**Schizosaccharomyces pombe mic60, MICOS complex subunit mic60**

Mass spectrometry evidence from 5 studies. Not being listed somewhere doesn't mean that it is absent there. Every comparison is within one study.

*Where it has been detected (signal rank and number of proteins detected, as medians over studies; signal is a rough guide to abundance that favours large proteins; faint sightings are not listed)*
cultured cells  no. 710 of 1800 (4 studies, 440 to 850)

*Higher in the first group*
Schizosaccharomyces pombe whole-cell lysates; phosphate-free medium for 4 h vs before starvation: 1.5x
Schizosaccharomyces pombe whole-cell lysates; phosphate-free medium for 8 h vs before starvation: 1.8x
Schizosaccharomyces pombe whole-cell lysates; phosphate-free medium for 12 h vs before starvation: 2.1x
Schizosaccharomyces pombe whole-cell lysates; phosphate-free medium for 24 h vs before starvation: 2.6x